Aquaporin PIP 1-3 (PIP1-3) in Oryza sativa

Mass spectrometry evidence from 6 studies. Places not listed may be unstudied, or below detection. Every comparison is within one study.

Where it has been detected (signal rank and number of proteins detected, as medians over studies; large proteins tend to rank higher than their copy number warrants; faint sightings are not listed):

  leaf (Oryza sativa with Magnaporthe oryzae) | no. 980 of 2300 (1 study)
  leaf | no. 2000 of 6800 (6 studies, 930 to 5200)

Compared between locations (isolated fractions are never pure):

  seed vs leaf — Oryza sativa — 11x lower (n=3)